RNA interactome capture in wild-type Caenorhabditis elegans: UV-crosslinked versus non-crosslinked oligo(dT) pull-downs

Living young adult wild-type worms were either UV-irradiated, which covalently links proteins to the RNA they touch, or left untreated. Polyadenylated RNA was then pulled out of the lysates with oligo(dT) magnetic beads and washed stringently. The RNA was digested, and the co-purified proteins were measured by mass spectrometry. Proteins enriched in the crosslinked pull-downs over the non-crosslinked controls are taken as proteins bound directly to mRNA.

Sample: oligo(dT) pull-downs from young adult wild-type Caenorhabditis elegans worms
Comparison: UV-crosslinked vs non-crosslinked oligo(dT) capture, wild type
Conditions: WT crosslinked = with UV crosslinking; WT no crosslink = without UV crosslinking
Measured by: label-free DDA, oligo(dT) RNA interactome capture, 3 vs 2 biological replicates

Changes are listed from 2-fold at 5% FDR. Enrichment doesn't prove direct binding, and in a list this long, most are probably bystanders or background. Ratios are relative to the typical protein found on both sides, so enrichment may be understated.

Of 1115 proteins compared, 282 were enriched.

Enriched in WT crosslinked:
symbol,accession,protein name,fold change,consistent replicates,q
ain-1,Q17740,ALG-1 INteracting protein,610x,3/3,0.0008
puf-3,Q9U2G4,PUM-HD domain-containing protein,410x,3/3,0.0008
hrpa-2,H2L0D0,RRM domain-containing protein,360x,3/3,0.001
mex-1,G5ECB9,C3H1-type domain-containing protein,320x,3/3,0.002
pqn-39,Q20576,PCI domain-containing protein,280x,3/3,0.002
ain-2,A0A2C9C2E8,ALG-1,200x,3/3,0.001
CELE_K08D12.3,Q966I7,CCHC-type domain-containing protein,190x,3/3,0.001
alg-2,Q86B39,Protein argonaute,190x,3/3,0.002
fust-1,Q18265,RNA-binding protein FUS,160x,3/3,0.006
mma-1,Q17974,"Leucine-rich PPR motif-containing protein, mitochondrial",160x,3/3,0.001
nxf-1,Q9XVS7,Nuclear RNA export factor 1,150x,3/3,0.002
fubl-3,Q9BLA0,K Homology domain-containing protein,150x,3/3,0.001
puf-11,Q8IU00,PUM-HD domain-containing protein,150x,3/3,0.002
CELE_F40F8.11,Q0G828,NADAR domain-containing protein,140x,3/3,0.008
tiar-2,Q9U2F5,RRM domain-containing protein,130x,3/3,0.003
puf-9,Q23191,PUM-HD domain-containing protein,110x,3/3,0.002
daz-1,Q20870,DAZ protein 1,110x,3/3,0.003
mtss-1,P34496,"Single-stranded DNA-binding protein, mitochondrial",94x,3/3,0.001
nono-1,B3GWA1,RRM domain-containing protein,86x,3/3,0.001
sut-2,Q95XU6,Zinc finger CCCH domain-containing protein 14,85x,3/3,0.001
rsr-2,Q9U213,SRRM2 protein homolog rsr-2,85x,3/3,0.003
mrps-22,Q9U3Q0,"Mitochondrial Ribosomal Protein, Small",82x,3/3,0.001
znf-598,Q18782,RING-type E3 ubiquitin transferase,81x,3/3,0.006
hrpf-2,Q8MXR2,RRM domain-containing protein,77x,3/3,0.001
plp-1,Q94230,Transcriptional activator plp-1,74x,3/3,0.001
gad-1,O16519,Gastrulation defective protein 1,72x,3/3,0.002
alg-1,G5EGR6,Protein argonaute,71x,3/3,0.003
eif-3.G,Q19706,Eukaryotic translation initiation factor 3 subunit G,67x,3/3,0.002
tdrd-3,Q965Q9,Survival of motor neuron-related-splicing factor 30,66x,3/3,0.002
fubl-1,Q17935,K Homology domain-containing protein,66x,3/3,0.002
hrpf-1,Q9BIB7,RRM domain-containing protein,63x,3/3,0.002
casc-3,G5EDE4,Protein CASC3,62x,3/3,0.002
tsn-1,Q19328,Staphylococcal nuclease domain-containing protein 1,59x,3/3,0.002
ztf-7,Q20448,Zinc finger protein ztf-7,57x,3/3,0.002
drr-2,O45781,RRM domain-containing protein,55x,3/3,0.002
mbf-1,Q9XTV4,HTH cro/C1-type domain-containing protein,55x,3/3,0.002
rnp-6,Q9N3S4,Poly(U)-binding-splicing factor rnp-6,55x,3/3,0.003
ppw-2,Q9N585,Piwi-like protein,54x,3/3,0.002
pgl-1,Q9TZQ3,Guanyl-specific ribonuclease pgl-1,53x,3/3,0.002
glh-1,P34689,ATP-dependent RNA helicase glh-1,53x,3/3,0.002
pgl-3,G5EBV6,Guanyl-specific ribonuclease pgl-3,53x,3/3,0.002
mrps-5,Q93425,Small ribosomal subunit protein uS5m,50x,3/3,0.01
vbh-1,Q95XY1,RNA helicase,50x,3/3,0.004
egc-2,Q18244,CCHC-type domain-containing protein,49x,3/3,0.003
glh-4,O76743,ATP-dependent RNA helicase glh-4,48x,3/3,0.002
exc-7,Q20084,RRM domain-containing protein,48x,3/3,0.002
rnp-8,O61711,RRM domain-containing protein,47x,3/3,0.002
mex-5,Q9XUB2,Zinc finger protein mex-5,45x,3/3,0.002
tiar-1,Q95QV8,Cytotoxic granule-associated RNA binding protein tiar-1,42x,3/3,0.007
uaf-1,P90978,Splicing factor U2AF 65 kDa subunit,41x,3/3,0.002
rbm-22,Q22412,Pre-mRNA-splicing factor RBM22,38x,3/3,0.007
rsp-6,Q18409,"Probable splicing factor, arginine/serine-rich 6",38x,3/3,0.02
rsp-3,Q9NEW6,"Probable splicing factor, arginine/serine-rich 3",36x,3/3,0.004
csr-1,H2KZD5,Piwi domain-containing protein,34x,3/3,0.003
pqn-59,O61708,Prion-like (glutamine/asparagine-rich) domain bearing protein pqn-59,34x,3/3,0.002
ddx-19,Q22308,RNA helicase,34x,3/3,0.003
C02F5.3,P34280,Uncharacterized GTP-binding protein C02F5.3,33x,3/3,0.004
sup-26,Q21900,RRM domain-containing protein,31x,3/3,0.002
CELE_Y6D1A.1,Q9U1S8,Ribonuclease H,31x,3/3,0.04
hrpr-1,Q9NLD1,RRM domain-containing protein,31x,3/3,0.003
cfim-2,Q18937,RRM domain-containing protein,31x,3/3,0.005
gtbp-1,Q21351,Ras GTPase-activating protein-binding protein gtbp-1,30x,3/3,0.002
pos-1,G5EF15,RNA-binding protein pos-1,29x,3/3,0.01
srrt-1,Q966L5,Serrate RNA effector molecule homolog,28x,3/3,0.002
eif-4a3,Q9BL61,RNA helicase,28x,3/3,0.005
ncl-1,P34611,B-box type zinc finger protein ncl-1,28x,3/3,0.003
cpb-3,O01835,Cytoplasmic polyadenylation element-binding protein 3,27x,3/3,0.003
gld-1,Q17339,Female germline-specific tumor suppressor gld-1,27x,3/3,0.006
ife-3,O61955,Eukaryotic translation initiation factor 4E-3,26x,3/3,0.009
nos-3,O18218,Nanos-type domain-containing protein,25x,3/3,0.004
melo-1,Q9U203,RRM domain-containing protein,25x,3/3,0.003
pqn-27,O02238,Prion-like-(Q/N-rich)-domain-bearing protein,24x,3/3,0.003
fubl-2,Q23487,K Homology domain-containing protein,24x,3/3,0.007
sig-7,G5EEW6,Peptidyl-prolyl cis-trans isomerase sig-7,24x,3/3,0.003
mrps-15,Q9NAP9,Small ribosomal subunit protein uS15m,24x,3/3,0.02
rsp-5,Q10021,"Probable splicing factor, arginine/serine-rich 5",23x,3/3,0.005
rle-1,O45962,Regulation of longevity by E3 ubiquitin-protein ligase,22x,3/3,0.007
msi-1,G5EFS2,RNA-binding protein Musashi homolog 1,21x,3/3,0.006
rbm-26,A0A2K5ATS4,C3H1-type domain-containing protein,21x,3/3,0.003
garr-1,Q9TYK1,Probable H/ACA ribonucleoprotein complex subunit 1-like protein,21x,3/3,0.02
CELE_Y37E11B.5,Q9TYN2,tRNA-dihydrouridine(47) synthase,20x,3/3,0.004
mrps-35,Q9NEI6,Small ribosomal subunit protein mS35 mitochondrial conserved domain-containing protein,20x,3/3,0.003
asd-2,G5EFF1,RNA-binding protein asd-2,20x,3/3,0.007
ppw-1,Q86NJ8,Piwi-like protein,20x,3/3,0.006
2O16,G5EC67,2O16,19x,3/3,0.003
tppp-1,P91127,Tubulin polymerization-promoting protein homolog,19x,3/3,0.007
eif-2A,Q19052,Eukaryotic translation initiation factor 2A,19x,3/3,0.006
lep-2,Q9N373,E3 ubiquitin-protein ligase makorin,19x,3/3,0.005
CELE_E02D9.1,Q8MXD9,K Homology domain-containing protein,18x,3/3,0.003
rsp-1,Q23121,"Probable splicing factor, arginine/serine-rich 1",18x,3/3,0.01
slc-25a18.1,Q93540,Mitochondrial glutamate carrier 1,17x,3/3,0.008
stau-1,Q94239,DRBM domain-containing protein,17x,3/3,0.005
CELE_T26C11.4,H2KYR9,CCHC-type domain-containing protein,17x,3/3,0.005
C02B10.4,O44444,RRM domain-containing protein,17x,3/3,0.008
mina-1,Q93367,Messenger RNA-binding inhibitor of apoptosis 1,16x,3/3,0.02
ifet-1,Q20898,Translational repressor ifet-1,16x,3/3,0.01
rsp-8,Q9XTZ2,RRM domain-containing protein,16x,3/3,0.02
F27D4.4,Q93618,Zinc finger CCCH domain-containing protein 15 homolog,16x,3/3,0.03
etr-1,A8DYS0,RRM domain-containing protein,16x,3/3,0.02
emb-4,Q9U1Q7,Intron-binding protein aquarius,15x,3/3,0.008
pabp-2,Q93233,RRM domain-containing protein,15x,3/3,0.008
egl-45,P34339,Eukaryotic translation initiation factor 3 subunit A,15x,3/3,0.007
CELE_W08E12.7,Q9N5B3,Peptidase M24 domain-containing protein,15x,3/3,0.006
aly-3,Q21559,Chromatin target of PRMT1 protein C-terminal domain-containing protein,15x,3/3,0.01
smg-4,Q20445,UPF3 domain-containing protein,14x,3/3,0.005
rpl-13A,Q27389,Large ribosomal subunit protein uL13,14x,3/3,0.02
dars-1,Q03577,"Aspartate--tRNA ligase, cytoplasmic",14x,3/3,0.03
mex-6,Q09436,Zinc finger protein mex-6,14x,3/3,0.005
imph-1,Q21605,K Homology domain-containing protein,14x,3/3,0.008
cey-4,G5EDV3,CSD domain-containing protein,14x,3/3,0.005
sqd-1,Q8MXR6,RRM domain-containing protein,13x,3/3,0.007
rbm-28,O62325,RRM domain-containing protein,13x,3/3,0.009
sftb-1,G5EEQ8,Splicing factor 3B subunit 1 domain-containing protein,13x,3/3,0.007
eif-3.j,Q9XWP7,Eukaryotic translation initiation factor 3 30 kDa subunit,13x,3/3,0.008
pab-2,Q19579,Polyadenylate-binding protein,13x,3/3,0.006
car-1,Q9XW17,Protein LSM14 homolog car-1,13x,3/3,0.01
hrpl-1,Q95QR5,RRM domain-containing protein,12x,3/3,0.007
szy-20,B2D6L4,SUZ domain-containing protein,12x,3/3,0.008
cgh-1,Q95YF3,ATP-dependent RNA helicase cgh-1,12x,3/3,0.006
lrpr-1,O01470,RAP domain-containing protein,11x,3/3,0.01
tcer-1,Q95PX8,WW domain-containing protein,11x,3/3,0.01
grld-1,H2KYB8,RRM domain-containing protein,11x,3/3,0.008
pqn-53,Q21793,Prion-like-(Q/N-rich)-domain-bearing protein,11x,3/3,0.02
nmt-1,P46548,Probable glycylpeptide N-tetradecanoyltransferase,11x,3/3,0.02
eif-3.D,P30642,Eukaryotic translation initiation factor 3 subunit D,11x,3/3,0.02
rps-3,P48152,Small ribosomal subunit protein uS3,11x,3/3,0.01
nol-16,Q94402,Nucleolar protein 16,11x,3/3,0.02
laf-1,D0PV95,ATP-dependent RNA helicase laf-1,11x,3/3,0.03
hrpk-1,P91277,Heterogeneous nuclear ribonucleoprotein K homolog,11x,3/3,0.02
rsp-2,Q23120,"Probable splicing factor, arginine/serine-rich 2",10x,3/3,0.02
pab-1,Q9U302,Polyadenylate-binding protein,9.8x,3/3,0.008
F44E2.8,P34438,Uncharacterized protein F44E2.8,9.6x,3/3,0.01
ech-1.2,Q9BIC3,"Trifunctional enzyme subunit alpha, mitochondrial",9.5x,3/3,0.01
cey-1,O62213,CSD domain-containing protein,9.3x,3/3,0.01
zfr-1,E9RKC7,DZF domain-containing protein,9.3x,3/3,0.02
dnj-13,Q20774,DnaJ homolog subfamily B member 13,9.2x,3/3,0.05
spat-2,A0A1I6CM87,Protein lilliputian,9.1x,3/3,0.01
wago-1,Q21770,Argonaute protein wago-1,9.1x,3/3,0.01
vgln-1,Q17832,K Homology domain-containing protein,9x,3/3,0.01
gyf-1,Q09237,GYF domain-containing protein gyf-1,8.9x,3/3,0.01
sftb-6,Q8ITY4,Splicing factor 3B subunit 6-like protein,8.9x,3/3,0.02
CELE_F42A10.5,Q20310,Protein CDV3 homolog,8.7x,3/3,0.02
mua-6,O02365,Intermediate filament protein ifa-2,8.7x,3/3,0.04
rde-12,P90897,DEAD-box ATP-dependent RNA helicase rde-12,8.5x,3/3,0.01
hrpa-1,Q22037,Heterogeneous nuclear ribonucleoprotein A1,8.5x,3/3,0.02
adr-1,Q9U3D6,A-to-I RNA editing regulator adr-1,8.4x,3/3,0.01
atn-1,Q23158,"Alpha-actinin, sarcomeric",8.3x,3/3,0.02
rps-10,O01869,Plectin/eS10 N-terminal domain-containing protein,8.2x,3/3,0.01
lin-41,Q9U489,Protein lin-41,8x,3/3,0.02
rbm-34,Q95QL3,RRM domain-containing protein,7.9x,3/3,0.02
CELE_F52G3.1,Q9GZI0,BAT2 N-terminal domain-containing protein,7.9x,3/3,0.03
rps-11,Q20206,Small ribosomal subunit protein uS17,7.8x,3/3,0.01
ama-1,P16356,DNA-directed RNA polymerase II subunit RPB1,7.8x,3/3,0.03
rps-15,Q9XVP0,Small ribosomal subunit protein uS19,7.7x,3/3,0.02
clu-1,P34466,Clustered mitochondria protein homolog,7.7x,3/3,0.02
eif-1.a,Q9TXU7,Eukaryotic translation initiation factor 4C,7.5x,3/3,0.02
hadb-1,P34255,Probable 3-ketoacyl-CoA thiolase,7.5x,3/3,0.01
lpd-6,O44991,Brix domain-containing protein,7.4x,3/3,0.03
rsp-4,Q09511,"Probable splicing factor, arginine/serine-rich 4",7.4x,3/3,0.02
dnj-29,Q9U1V9,J domain-containing protein,7.3x,3/3,0.02
aly-1,Q17561,Chromatin target of PRMT1 protein C-terminal domain-containing protein,7.3x,3/3,0.05
nhl-2,Q19818,B box-type domain-containing protein,7.3x,3/3,0.02
ife-1,O45551,Eukaryotic translation initiation factor 4E-1,7.3x,3/3,0.02
eif-3.C,O02328,Eukaryotic translation initiation factor 3 subunit C,7x,3/3,0.02
lin-28,P92186,Protein lin-28,6.8x,3/3,0.02
cey-3,P91398,CSD domain-containing protein,6.4x,3/3,0.04
rps-20,Q8WQA8,Small ribosomal subunit protein uS10,6.4x,3/3,0.04
qars-1,O62431,Probable glutamine--tRNA ligase,6.4x,3/3,0.05
ddx-27,Q95XM9,RNA helicase,6.3x,3/3,0.04
xrn-1,Q9BHK7,5-3 exoribonuclease 1,6.3x,3/3,0.03
C34F6.10,G5EF49,Fibronectin type-III domain-containing protein,6.1x,3/3,0.04
vha-7,B2MZD0,V-type proton ATPase 116 kDa subunit a 4,5.9x,3/3,0.04
rpl-27,P91914,Large ribosomal subunit protein eL27,5.5x,3/3,0.04
aly-2,O62183,Chromatin target of PRMT1 protein C-terminal domain-containing protein,5.2x,3/3,0.03
eif-3.B,Q9XWI6,Eukaryotic translation initiation factor 3 subunit B,5.1x,3/3,0.04
rps-0,P46769,Small ribosomal subunit protein uS2,5.1x,3/3,0.04
erfa-3,O45622,Tr-type G domain-containing protein,4.9x,3/3,0.03
rpl-8,Q9XVF7,Large ribosomal subunit protein uL2,4.4x,3/3,0.04
cey-2,P91306,CSD domain-containing protein,4.4x,3/3,0.04
edc-3,Q21740,DFDF domain-containing protein,4.2x,3/3,0.05
CELE_H05C05.1,H2L0A8,RRM domain-containing protein,3.7x,3/3,0.05

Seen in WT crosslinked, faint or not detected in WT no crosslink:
gene,accession,description,replicates detected
CELE_Y53G8AR.9,Q9N3F7,C3H1-type domain-containing protein,3/3
hrpc-1,Q9TZI2,RRM domain-containing protein,3/3
mrps-7,Q95Q11,Small ribosomal subunit protein uS7m,3/3
oma-2,Q23359,CCCH-type zinc finger protein oma-2,3/3
pnn-1,Q95ZQ5,Pinin/SDK/MemA protein domain-containing protein,3/3
mrpl-4,O17005,Large ribosomal subunit protein uL4m,3/3
trcs-2,Q22047,TRansport of membrane to Cell Surface,3/3
cyn-13,Q9U2S6,Peptidyl-prolyl cis-trans isomerase E,3/3
ccch-1,Q7YXD9,C3H1-type domain-containing protein,3/3
C49A9.9,Q9BKP7,FHA domain-containing protein,3/3
kup-1,P34705,Protein kup-1,3/3
mbl-1,Q94250,Muscleblind-like protein,3/3
C53H9.3,Q2A956,30S ribosomal protein S18,3/3
unc-75,G5EE68,Putative RNA-binding protein,3/3
rnp-9,Q93194,RRM domain-containing protein,3/3
pqn-70,Q7JLH5,Prion-like-(Q/N-rich)-domain-bearing protein,3/3
CELE_D2005.7,B3WFW4,NAM-associated domain-containing protein,3/3
sym-2,Q22708,RNA-binding protein sym-2,3/3
spn-4,G5EF02,PIP-1,3/3
mrpl-41,P90993,Large ribosomal subunit protein mL41,3/3
fubl-4,P91393,K Homology domain-containing protein,3/3
CELE_F56C9.6,A8WFF4,LsmAD domain-containing protein,3/3
C24D10.6,O44133,CHCH domain-containing protein,3/3
CELE_R10E4.1,Q21899,BTB domain-containing protein,3/3
isy-1,Q20716,Protein isy-1,3/3
CELE_T07F10.3,Q22318,RRM domain-containing protein,3/3
rnp-2,Q21322,RRM domain-containing protein,3/3
mfap-1,Q93712,Microfibrillar-associated protein 1,3/3
mrps-31,Q09261,Small ribosomal subunit protein mS31,3/3
gstk-1,Q09652,Glutathione S-transferase kappa 1,3/3
ptb-1,Q18999,Putative RNA-binding protein PTB-1a,3/3
fbf-1,Q9N5M6,Fem-3 mRNA-binding factor 1,3/3
prp-9,Q22469,Matrin-type domain-containing protein,3/3
bcc-1,Q21593,SAM domain-containing protein,3/3
panl-2,P53015,PolyA-specific ribonuclease subunit panl-2,3/3
nxf-2,Q9XVS8,Nuclear RNA export factor 2,3/3
moag-4,Q9BKU8,Modifier of protein aggregation 4,3/3
C49A9.6,O44150,MATH (Meprin-associated Traf homology) domain containing,3/3
ntl-4,W6RRU8,CCR4-NOT transcription complex subunit 4,3/3
rbmx-2,Q18318,RRM domain-containing protein,3/3
B0001.2,Q17411,Uncharacterized protein,3/3
sup-12,H2L051,RRM domain-containing protein,3/3
sftb-2,O16997,PSP proline-rich domain-containing protein,3/3
T09A5.5,P45965,Uncharacterized protein T09A5.5,3/3
puf-8,Q09487,PUM-HD domain-containing protein,3/3
puf-7/puf-6,O44169,Pumilio domain-containing protein 7,3/3
mrps-21,Q9GYI2,"Mitochondrial Ribosomal Protein, Small",3/3
swan-1,Q93758,WD_REPEATS_REGION domain-containing protein,3/3
mrps-10,Q9XWV5,Small ribosomal subunit protein uS10m,3/3
CELE_T26A5.2,H2KYG8,ANK_REP_REGION domain-containing protein,3/3
mec-8,G5ECJ4,Mec-8 protein,3/3
CELE_T25G3.3,Q22792,60S ribosomal export protein NMD3,3/3
T09B9.4,Q09350,Uncharacterized protein T09B9.4,3/3
5N226,G5EF26,Alpha-2-macroglobulin RAP C-terminal domain-containing protein,3/3
mrps-16,Q10129,Small ribosomal subunit protein bS16m,3/3
CELE_M01F1.8,Q7YXB7,VWFD domain-containing protein,3/3
cfim-1,Q93716,Cleavage and polyadenylation specificity factor subunit 5,3/3
moe-3,Q9XV46,CCCH-type zinc finger protein moe-3,3/3
alkb-8,Q9U3P9,Fe2OG dioxygenase domain-containing protein,3/3
sao-1,C6KRN1,Suppressor of aph-1,3/3
C16C10.4,Q09250,Probable histone deacetylase complex subunit SAP18,3/3
ncbp-2,Q93594,Nuclear cap-binding protein subunit 2,3/3
gla-3,B9WRT8,C3H1-type domain-containing protein,3/3
cpsf-4,Q7YTG9,Cleavage and polyadenylation specificity factor subunit 4,3/3
CELE_F58F9.3,Q20990,Restriction endonuclease,3/3
CELE_F27C1.6,P91280,Small-subunit processome,3/3
ife-4,Q22888,Eukaryotic translation initiation factor 4E-4,3/3
ccch-3,Q23170,C3H1-type domain-containing protein,3/3
C25F9.4,O62078,SNF2 N-terminal domain-containing protein,3/3
inx-8,Q23593,Innexin-8,3/3
C49A9.5,O44151,Uncharacterized protein,3/3
mxt-1,Q9XW13,Eukaryotic translation initiation factor 4E-binding protein Mextli homolog,3/3
wbp-11,Q09556,WW domain-binding protein wbp-11,3/3
pes-4,Q95Y67,K Homology domain-containing protein,3/3
CELE_Y52B11A.19,G2HJZ4,THAP-type domain-containing protein,3/3
dcaf-13,Q23494,DDB1- and CUL4-associated factor 13,3/3
C37C3.2,Q22918,Eukaryotic translation initiation factor 5,3/3
gld-3,Q95ZK7,Defective in germ line development protein 3,3/3
mrps-17,Q11189,Small ribosomal subunit protein uS17m,3/3
rer-1,P52879,Protein RER1 homolog,3/3
CELE_Y45F3A.9,Q9XWY8,"rRNA methyltransferase 1, mitochondrial",3/3
CELE_R11H6.5,O62349,DZF domain-containing protein,3/3
CELE_T28D6.6,G5EGL2,Developmentally-regulated GTP-binding protein 1,3/3
C11H1.9,Q5WRP2,CRAL-TRIO domain-containing protein,3/3
phf-5,G5EBY6,PHD finger-like domain-containing protein 5A,3/3
CELE_F36D3.1,O45458,AUDH_Cupin domain-containing protein,3/3
lec-10,G5EBV4,Galectin,3/3
zig-12,Q21465,Ig-like domain-containing protein,3/3
elo-6,Q20303,Long chain fatty acid elongase 6,3/3
ttr-59,H2KYJ2,Transthyretin-like family protein,3/3
CELE_T28H10.2,Q22857,ShKT domain-containing protein,3/3
mrpl-15,Q9BPN6,Large ribosomal subunit protein uL15m,3/3
CELE_Y49E10.21,E1B6W2,RAD50-interacting protein 1,3/3
CELE_Y37H2A.14,A5PEY0,Transmembrane protein,3/3
eif-2beta,Q21230,Eukaryotic translation initiation factor 2 subunit 2,3/3
CELE_Y54E10A.6,Q9N3F2,B3/B4 tRNA-binding domain-containing protein,3/3
mip-1,Q18509,HTH OST-type domain-containing protein,3/3
mrpl-51,Q22438,Large ribosomal subunit protein mL51,3/3
pid-4,O44749,Protein pid-4,3/3
mrpl-30,Q9UA63,"39S ribosomal protein L30, mitochondrial",3/3
luc-7L,Q09217,LUC7-related splicing factor homolog,3/3

Among the most enriched proteins are well-known RNA-binding proteins: argonautes (alg-1, alg-2) and their GW182-like partners (ain-1, ain-2), Pumilio/FBF family members, hnRNP-type RRM proteins and the mRNA export factor nxf-1. Many germline regulators such as mex-1, oma-2, daz-1 and lin-41 appear because adult hermaphrodites carry a large germline. Fold changes are very large because the non-crosslinked controls recover little more than background.